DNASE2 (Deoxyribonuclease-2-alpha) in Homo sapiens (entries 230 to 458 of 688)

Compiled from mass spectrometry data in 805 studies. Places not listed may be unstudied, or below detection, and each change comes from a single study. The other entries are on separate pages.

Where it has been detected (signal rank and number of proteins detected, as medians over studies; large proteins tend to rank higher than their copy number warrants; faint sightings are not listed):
thoracic aorta — no. 2700 of 6800 (1 study)
white matter — no. 2000 of 3600 (1 study)
A549 cells (Homo sapiens with Influenza A virus) — no. 3100 of 8800 (2 studies, 1900 to 4300)
Jurkat cells — no. 2900 of 7500 (9 studies, middle half 2100 to 3500)
skeletal muscle myotubes — no. 2000 of 3600 (1 study)
WM239A cells — no. 2800 of 7200 (1 study)
KGN cells — no. 2100 of 4100 (3 studies, 1000 to 2600)
BeWo b30 cells — no. 2100 of 4000 (1 study)
iPSC-derived astrocytes — no. 2800 of 6800 (4 studies, 1200 to 3600)
Huh7 cells — no. 2900 of 7200 (9 studies, middle half 1800 to 3300)
Ewing sarcoma cells — no. 2900 of 7300 (1 study)
differentiated neural progenitor cells — no. 2600 of 5900 (1 study)
RD cells — no. 3000 of 7700 (2 studies)
RH36 cells — no. 2200 of 4300 (1 study)
chronic lymphocytic leukemia cells — no. 2200 of 4000 (2 studies, 1900 to 2500)
pancreatic cancer cells — no. 2600 of 5900 (2 studies, 2100 to 3100)
SW620 cells — no. 2800 of 6800 (3 studies, 2600 to 3500)
MKL-1 cells (Homo sapiens with Merkel cell polyomavirus) — no. 2200 of 3900 (1 study)
HEK293A cells — no. 2300 of 4400 (1 study)
SK-MEL-147 cells — no. 3100 of 8000 (1 study)
KM12C cells — no. 2900 of 6800 (1 study)
MM6 cells — no. 2700 of 5900 (1 study)
dental pulp stem cells — no. 2300 of 4400 (1 study)
22Rv1 cells — no. 2500 of 5100 (8 studies, middle half 1600 to 3000)
cardiac fibroblasts — no. 2200 of 3900 (1 study)
NCI-H2030 cells — no. 2700 of 5600 (2 studies, 2500 to 2800)
LOUCY cells — no. 2200 of 3600 (1 study)
KYSE-270 cells — no. 3300 of 8300 (1 study)
iPSC-derived cardiomyocytes — no. 2900 of 6400 (4 studies, 1500 to 3200)
lung microvascular endothelial cells — no. 2400 of 4600 (1 study)
SH-SY5Y cells — no. 3100 of 7500 (11 studies, middle half 2800 to 3800)
ARPE-19 cells — no. 2900 of 6600 (2 studies, 2200 to 3700)
LGG275 astrocytoma cells — no. 2600 of 5300 (1 study)
SK-N-BE(2) cells — no. 3100 of 7600 (1 study)
liver metastasis — no. 3000 of 7000 (1 study)
HCT116 cells — no. 2900 of 6300 (15 studies, middle half 2200 to 3400)
T-REx-293 cells — no. 3400 of 8900 (1 study)
SK-N-SH cells (Homo sapiens with Severe acute respiratory syndrome coronavirus 2) — no. 2500 of 4600 (1 study)
RKO cells — no. 3000 of 6600 (4 studies, 2700 to 4300)
HEK293T cells — no. 3000 of 6700 (22 studies, middle half 2100 to 3800)
peripheral blood mononuclear cells — no. 2900 of 6300 (3 studies, 2600 to 2900)
K562 cells — no. 3000 of 7000 (15 studies, middle half 1600 to 3400)
BE(2)-C cells — no. 3200 of 7400 (1 study)
SW1463 cells — no. 3400 of 8600 (1 study)
pancreatic cancer cell lines — no. 2200 of 3500 (1 study)
embryonic stem cells — no. 3100 of 7200 (5 studies, 1000 to 4200)
substantia nigra — no. 2600 of 5000 (2 studies, 2400 to 2800)
JJN-3 cells — no. 3400 of 8400 (1 study)
H9 embryonic stem cells — no. 2500 of 4600 (1 study)
Hs 578T cells — no. 2800 of 5600 (2 studies, 2600 to 2900)
breast — no. 2800 of 5900 (1 study)
kidney — no. 2000 of 2900 (1 study)
skin organoid epidermis — no. 3100 of 7100 (1 study)
HCC1937 cells — no. 2400 of 4100 (1 study)
mesenchymal stem cells — no. 3100 of 6800 (3 studies, 1900 to 3500)
ES-2 cells — no. 2600 of 4800 (1 study)
CD4+ CAR-T cells — no. 2700 of 5100 (1 study)
CD34+ hematopoietic stem/progenitor cells — no. 3200 of 7000 (1 study)
cerebral organoids — no. 2800 of 5400 (5 studies, 1600 to 3600)
BJ-5ta cells — no. 3000 of 6400 (1 study)
rectal cancer — no. 2400 of 4000 (1 study)
OVSAHO cells — no. 2700 of 5000 (1 study)
C3A cells — no. 2300 of 3400 (1 study)
Burkitt lymphoma tumor — no. 2700 of 4900 (1 study)
induced regulatory T cells — no. 2300 of 3500 (1 study)
embryoid bodies — no. 2700 of 4700 (1 study)
MIA PaCa-2 cells — no. 2900 of 5600 (6 studies, 2600 to 4100)
Flp-In T-REx 293 cells — no. 3500 of 8300 (1 study)
MRC-5 cells — no. 3000 of 5900 (1 study)
OMM2.5 cells — no. 2300 of 3400 (1 study)
KBM-7 cells — no. 3400 of 7500 (1 study)
AC16 cells — no. 3200 of 6500 (2 studies, 2400 to 3900)
kidney tubular epithelial cells — no. 3800 of 9200 (1 study)
SK-N-SH cells — no. 2300 of 3300 (1 study)
RPE1 cells — no. 2700 of 4600 (3 studies, 1200 to 3800)
Ishikawa cells — no. 3300 of 6800 (1 study)
CuFi-5 cells — no. 2400 of 3700 (1 study)
choroid plexus organoids — no. 3200 of 6300 (1 study)
esophagus — no. 3100 of 5900 (2 studies, 2300 to 3800)
patient-derived tumoroids — no. 3200 of 6600 (1 study)
skin tumor — no. 3200 of 6500 (1 study)
lentoid bodies — no. 3700 of 8700 (1 study)
articular chondrocytes — no. 3400 of 7200 (1 study)
monocytes — no. 2500 of 3900 (1 study)
HT-29 cells — no. 3800 of 9100 (3 studies, 1700 to 4600)
activated CD4+ T cells — no. 2300 of 3400 (1 study)
HFF-1 cells (Homo sapiens with Human betaherpesvirus 5) — no. 2800 of 5100 (1 study)
P12-ICHIKAWA cells — no. 2300 of 3300 (1 study)
A431/CCKBR cells — no. 2400 of 3500 (1 study)
Kasumi-1 cells — no. 2900 of 5200 (2 studies, 2500 to 3300)
transplanted colon organoids — no. 2800 of 4700 (1 study)
myotubes — no. 2800 of 4800 (1 study)
iPSC-derived dopaminergic neurons — no. 3800 of 8800 (1 study)
TT cells — no. 3700 of 8100 (1 study)
MRC-5 cells (Homo sapiens with Simian adenovirus Y25 with Severe acute respiratory syndrome coronavirus 2) — no. 3100 of 5900 (1 study)
OECM-1 cells — no. 3300 of 6700 (1 study)
kidney organoids — no. 2400 of 3500 (1 study)
A673 cells — no. 3100 of 5900 (2 studies, 2400 to 3900)
iPSC-derived cardiomyocyte differentiation culture — no. 2700 of 4400 (1 study)
Hep3B2.1-7 cells — no. 3400 of 6600 (1 study)
HepG2 cells — no. 3500 of 7200 (12 studies, middle half 2900 to 4300)
MOLT-4 cells — no. 3100 of 5600 (2 studies)
PNT1A cells — no. 3000 of 5300 (1 study)
MDA-MB-415 cells — no. 2600 of 4000 (1 study)
CCRF-CEM cells — no. 2500 of 3600 (1 study)
cancer-associated fibroblasts — no. 3400 of 6700 (2 studies, 3200 to 3600)
SUM159PT cells — no. 3100 of 5600 (4 studies, 1700 to 3400)
telencephalic organoids — no. 3200 of 5900 (1 study)
colon — no. 2900 of 4800 (3 studies, 2000 to 3200)
limbal epithelial stem cells — no. 2700 of 4100 (1 study)
A375 cells — no. 3300 of 6100 (11 studies, middle half 2500 to 3700)
occipital artery — no. 2700 of 4200 (1 study)
SNU-C5 cells (Homo sapiens with Escherichia coli) — no. 4000 of 9100 (1 study)
ME-1 cells — no. 3200 of 5800 (1 study)
SK-MEL-2 cells — no. 3400 of 6600 (1 study)
HFFF2 cells (Homo sapiens with Human betaherpesvirus 5) — no. 3500 of 6800 (1 study)
RC-K8 cells — no. 3800 of 7800 (1 study)
tumor — no. 3400 of 6200 (1 study)
jejunal enteroids — no. 3500 of 6700 (1 study)
high-grade glioma — no. 2900 of 4600 (1 study)
MCF10A cells — no. 3600 of 6800 (6 studies, 1400 to 4200)
GAMG cells — no. 3600 of 7000 (2 studies, 2600 to 4700)
THP-1 cells (Homo sapiens with Semliki Forest virus) — no. 3000 of 4900 (1 study)
Huh7 xenograft tumor (Homo sapiens with Mus musculus) — no. 2900 of 4400 (1 study)
HPNE cells — no. 3100 of 4900 (1 study)
urinary bladder — no. 2900 of 4600 (1 study)
OCI-Ly1 cells — no. 3900 of 7900 (1 study)
IGROV1 cells — no. 3100 of 5200 (1 study)
bile duct — no. 3000 of 4600 (1 study)
SNU-C5 cells — no. 3900 of 8000 (1 study)
AML blasts — no. 3300 of 5800 (2 studies, 3000 to 3600)
SK-OV-3 cells — no. 3100 of 4900 (1 study)
MCF7 and T47D cells — no. 3800 of 7400 (1 study)
MOLM-13 cells — no. 3800 of 7600 (2 studies, 3800 to 3900)
JeKo-1 cells — no. 3300 of 5500 (1 study)
renal proximal tubular epithelial cells (Homo sapiens with BK polyomavirus) — no. 3500 of 6400 (1 study)
acute myeloid leukemia cells — no. 2900 of 4300 (1 study)
aortic smooth muscle cells — no. 3200 of 5300 (1 study)
HFFF-TERT fibroblasts (Homo sapiens with Human betaherpesvirus 5) — no. 3700 of 7000 (2 studies, 3500 to 3900)
A549 cells — no. 3800 of 7400 (16 studies, middle half 2900 to 4300)
Merkel cell carcinoma xenograft tumor (Homo sapiens with Mus musculus) — no. 4600 of 11000 (1 study)
cancer cell lines — no. 3800 of 7300 (1 study)
temporal artery — no. 2900 of 4200 (1 study)
NIH:OVCAR-3 cells — no. 3200 of 4900 (1 study)
renal proximal tubular epithelial cells — no. 3700 of 6400 (1 study)
intestinal organoid monolayers (Homo sapiens with microbial community) — no. 3600 of 6300 (1 study)
MEL202 R625G-DEG cells — no. 4100 of 7900 (1 study)
GP2d cells — no. 3600 of 6200 (1 study)
iPSC-derived endothelial cells — no. 3800 of 6700 (1 study)
1321N1 cells — no. 4800 of 11000 (1 study)
AsPC-1 cells — no. 3800 of 6700 (1 study)
pancreatic neuroendocrine neoplasm — no. 3900 of 7000 (1 study)
LPS141 cells — no. 3800 of 6600 (1 study)
colon organoids — no. 4000 of 7500 (1 study)
pluripotent stem cells — no. 3500 of 5600 (1 study)
iPSC-derived neural cells — no. 4300 of 8300 (1 study)
neural progenitor cells — no. 4100 of 7500 (2 studies, 3400 to 4700)
N/TERT keratinocytes — no. 3200 of 4700 (1 study)
Capan-2 cells — no. 3300 of 4900 (1 study)
peripheral blood leukemia cells — no. 3500 of 5600 (3 studies, 3200 to 3700)
luminal progenitor cells — no. 3600 of 5800 (1 study)
PLB-985 cells — no. 3600 of 5900 (1 study)
hTERT RPE-1 cells — no. 4000 of 7100 (3 studies, 2200 to 5400)
metastatic pancreatic ductal adenocarcinoma tumor — no. 4000 of 7000 (1 study)
A549-ACE2 cells (Homo sapiens with Severe acute respiratory syndrome-related coronavirus) — no. 3300 of 4800 (1 study)
U1 cells (Homo sapiens with Human immunodeficiency virus 1) — no. 3900 of 6400 (1 study)
HPAC cells — no. 3800 of 6100 (1 study)
SKOV3-IP1 cells — no. 3800 of 6300 (1 study)
SD-1 cells — no. 3700 of 5700 (1 study)
Ewing sarcoma xenograft tumors (Homo sapiens with Mus musculus) — no. 3600 of 5600 (1 study)
fibroblasts (Homo sapiens with human cytomegalovirus) — no. 4000 of 6600 (1 study)
exocrine pancreas parenchyma — no. 3800 of 5900 (1 study)
tonsil — no. 3500 of 5000 (1 study)
hepatic stellate cells — no. 3900 of 6400 (1 study)
trophectoderm-like cells — no. 4600 of 8600 (1 study)
SNU-423 cells — no. 4000 of 6600 (1 study)
OVCAR-8 cells — no. 3900 of 6000 (1 study)
MV4-11 cells — no. 4300 of 7400 (1 study)
pancreatic stroma — no. 3600 of 5300 (1 study)
Huh7 cells (Homo sapiens with MERS coronavirus) — no. 4200 of 6900 (1 study)
LM2 cells — no. 4200 of 7100 (1 study)
organotypic epidermis — no. 4100 of 6700 (1 study)
giant cell tumor of bone cells — no. 4200 of 7000 (1 study)
intestinal epithelial cell monolayers — no. 3700 of 5500 (1 study)
peripheral blood AML blasts — no. 3800 of 5500 (1 study)
pleura — no. 3800 of 5500 (1 study)
NCI-H292 cells — no. 3900 of 6000 (1 study)
neural stem cells — no. 4700 of 8400 (2 studies, 3500 to 5800)
HL-60 cells — no. 3900 of 5700 (3 studies, 1000 to 4100)
K029A cells — no. 4200 of 6600 (1 study)
osteoblasts — no. 4300 of 7100 (1 study)
tumor pericytes — no. 3900 of 5600 (1 study)
glioma stem cells — no. 4800 of 8500 (2 studies, 4600 to 5000)
iPSC-derived myoblasts — no. 4000 of 5700 (1 study)
soleus muscle — no. 4000 of 5800 (1 study)
OV81.2 cells — no. 4500 of 7200 (1 study)
placenta barrier model — no. 4400 of 7000 (1 study)
1BR3-hTERT cells — no. 4500 of 7400 (1 study)
NCI-H1568 cells — no. 4500 of 7200 (1 study)
KG-1 cells — no. 4100 of 6000 (1 study)
Huh7 cells (Homo sapiens with SARS coronavirus) — no. 4300 of 6500 (1 study)
synovial membrane — no. 4400 of 7000 (1 study)
mammary xenograft tumor (Homo sapiens with Mus musculus) — no. 4900 of 8100 (1 study)
PEO1 cells — no. 4400 of 6300 (1 study)
SW1990 cells — no. 4600 of 7000 (1 study)
A549-hACE2 cells — no. 4500 of 6700 (1 study)
A549 cells (Homo sapiens with Simian adenovirus Y25 with Severe acute respiratory syndrome coronavirus 2) — no. 4500 of 6400 (1 study)
TEX cells — no. 4600 of 6800 (1 study)
iPSC-derived cardiac cells — no. 4700 of 6800 (1 study)
kidney tubulointerstitium — no. 4700 of 6800 (1 study)
BLM cells — no. 5000 of 7700 (1 study)
A549-hACE2 cells (Homo sapiens with Severe acute respiratory syndrome coronavirus 2) — no. 4700 of 6700 (1 study)
D283 Med cells — no. 5600 of 9600 (1 study)
cultured cancer cells — no. 5300 of 8300 (1 study)
SU.86.86 cells — no. 5200 of 7900 (1 study)
COR-L24 cells — no. 5500 of 8500 (1 study)
NALM-6 cells — no. 5600 of 8100 (1 study)
KCNR cells — no. 5900 of 8700 (1 study)

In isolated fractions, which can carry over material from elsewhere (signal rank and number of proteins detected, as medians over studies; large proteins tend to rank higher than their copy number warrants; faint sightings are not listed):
HCC4018 cells, culture medium — no. 99 of 1500 (1 study)
HEK293T cells, lysosomes — no. 170 of 2700 (1 study)
A549 cells, late endosomes (Homo sapiens with Influenza A virus) — no. 290 of 7200 (1 study)
colorectal cancer organoids, culture medium — no. 220 of 3700 (1 study)
RKO cells, culture medium — no. 180 of 2200 (1 study)
LS1034 cells, culture medium — no. 300 of 5700 (1 study)
urine, extracellular vesicles — no. 220 of 2700 (3 studies, 210 to 260)
PANC-1 cells, culture medium — no. 150 of 1200 (1 study)
keratinocytes, culture medium — no. 140 of 1200 (1 study)
engineered vascular tissue, soluble extract — no. 400 of 8100 (1 study)
circulating angiogenic cells, culture medium — no. 160 of 1100 (1 study)